Rattus norvegicus Serum paraoxonase/arylesterase 2 (Pon2) [Q6AXM8]

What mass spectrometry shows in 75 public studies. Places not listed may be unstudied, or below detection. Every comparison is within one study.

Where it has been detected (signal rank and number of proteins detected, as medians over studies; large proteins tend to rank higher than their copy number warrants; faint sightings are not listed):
• submandibular gland [rank 470 of 4700 (1 study)]
• R28 cells [rank 470 of 4200 (1 study)]
• primary hepatocytes [rank 360 of 2200 (1 study)]
• lung [rank 600 of 5100 (3 studies, 600 to 1200)]
• prostate [rank 710 of 3900 (1 study)]
• liver [rank 690 of 3300 (12 studies, middle half 610 to 760)]
• trigeminal ganglion [rank 860 of 4800 (1 study)]
• glomerulus [rank 1200 of 6200 (1 study)]
• NR8383 cells [rank 920 of 3700 (2 studies, 750 to 1100)]
• cardiac fibroblasts [rank 840 of 2800 (1 study)]
• RCS cells [rank 1000 of 3400 (1 study)]
• biotube graft [rank 710 of 1600 (1 study)]
• liver microtissues [rank 530 of 880 (1 study)]
• NR8383 macrophages [rank 660 of 1300 (1 study)]
• PC12 cells [rank 1100 of 3600 (1 study)]
• spleen [rank 970 of 2600 (1 study)]
• spinal cord [rank 1400 of 5500 (4 studies, 970 to 1900)]
• Sertoli cells [rank 1300 of 4400 (1 study)]
• cerebellar white matter [rank 1400 of 4900 (1 study)]
• cultured neuronal cells [rank 1600 of 6300 (1 study)]
• cochlea [rank 920 of 2000 (1 study)]
• bone marrow mesenchymal stromal cells [rank 1800 of 7300 (1 study)]
• frontal cortex [rank 1600 of 5800 (2 studies, 1500 to 1800)]
• cerebellum molecular layer [rank 1600 of 5100 (1 study)]
• astrocytes [rank 1100 of 2200 (2 studies, 540 to 1600)]
• atrial cardiomyocytes [rank 1600 of 4400 (1 study)]
• brain [rank 1400 of 2800 (5 studies, 1200 to 2100)]
• ovary [rank 1300 of 2400 (1 study)]
• kidney [rank 1700 of 4000 (6 studies, 1300 to 3400)]
• cardiomyocytes [rank 1700 of 4000 (3 studies, 1200 to 2200)]
• cardiomyocyte-neuron co-culture [rank 1400 of 2500 (1 study)]
• kidney tubules [rank 2500 of 5900 (1 study)]
• skeletal muscle [rank 1900 of 3400 (1 study)]
• thymus [rank 2100 of 3800 (1 study)]
• testis [rank 2000 of 3100 (3 studies, 1800 to 3200)]
• right atrium [rank 2700 of 5700 (1 study)]
• lateral septum [rank 2200 of 3800 (1 study)]
• left atrium [rank 2700 of 5600 (1 study)]
• INS-1 cells [rank 2600 of 5000 (1 study)]
• neurointermediate lobe of pituitary [rank 3200 of 7400 (2 studies, 3100 to 3200)]
• INS-1E cells [rank 3700 of 10000 (1 study)]
• nucleus accumbens [rank 2900 of 5900 (2 studies, 2800 to 2900)]
• right ventricle [rank 2700 of 5300 (1 study)]
• neocortex [rank 2200 of 3300 (1 study)]
• INS-1 832/13 cells [rank 2200 of 3200 (1 study)]
• cerebral cortex [rank 2400 of 3900 (1 study)]
• left ventricle [rank 2900 of 5400 (1 study)]
• heart left ventricle [rank 2200 of 3300 (1 study)]
• hippocampus [rank 2800 of 4800 (7 studies, 1800 to 3400)]
• medial amygdala [rank 2800 of 4500 (1 study)]
• medial prefrontal cortex [rank 2800 of 4500 (1 study)]
• heart [rank 3600 of 6500 (2 studies, 3300 to 3900)]
• primitive heart tube [rank 4400 of 7100 (1 study)]

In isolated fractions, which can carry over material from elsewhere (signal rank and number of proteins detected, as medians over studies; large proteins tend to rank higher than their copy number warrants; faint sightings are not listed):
• liver, microsomes [rank 470 of 5400 (1 study)]
• frontal cortex, synaptosomes [rank 1300 of 6700 (1 study)]
• INS-1E cells, membranes [rank 2100 of 9300 (1 study)]

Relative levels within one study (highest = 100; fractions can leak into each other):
• liver 100, lung 79, brain 39, spleen 33, down to testis 12
• lung 100, skeletal muscle 48, kidney 42, testis 26
• microvascular fragment spheroids 100, angiotumoroids 69, tumor cell spheroids 45
• fractions of INS-1E cells: membranes 100, whole 48, nucleus 25

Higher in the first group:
• hearts of young Sprague-Dawley rats, males and females pooled | doxorubicin vs saline | 2.6x (n=6)
• neonatal rat ventricular myocytes in culture | Tbx18 transduction vs GFP transduction | 1.5x (n=5)

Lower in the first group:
• rat INS-1E insulinoma cells | thapsigargin 200 nM (16 h) vs untreated | 5x (n=2)
• rat INS-1E insulinoma cells | thapsigargin 200 nM (24 h) vs untreated | 5.1x (n=2)

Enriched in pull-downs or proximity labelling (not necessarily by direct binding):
• streptavidin pull-downs of pacSph-labelled sphingolipid-protein complexes from Sgpl1-knockout rat Ins1E cells | UV crosslinking vs no UV, after pacSph labelling | 14x (n=4, technical repeats)

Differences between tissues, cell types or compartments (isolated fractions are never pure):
• Rattus norvegicus | brain vs liver | 1.7x lower (n=3)
• Rattus norvegicus | cardiac fibroblasts vs cardiomyocytes | 1.8x higher (n=3)
• Rattus norvegicus INS-1E cells | membrane fraction vs total lysate | 1.7x higher (n=3)
• Rattus norvegicus INS-1E cells | nucleus vs total lysate | 2x lower (n=3)
• Rattus norvegicus | kidney vs lung | 3x lower (n=8, technical repeats)
• Rattus norvegicus | kidney vs liver | 2.8x lower (n=3)
• Rattus norvegicus | tubules vs glomeruli, after ex vivo perifusion | 3.9x lower (n=3)
• Rattus norvegicus | liver vs brain | 2.4x higher (n=8, technical repeats)
• Rattus norvegicus | lung vs kidney | 2.3x higher (n=4)
• Rattus norvegicus | testis vs liver, both fresh frozen | 10x lower (n=4)
• Rattus norvegicus | testis vs liver | 3.4x lower (n=3)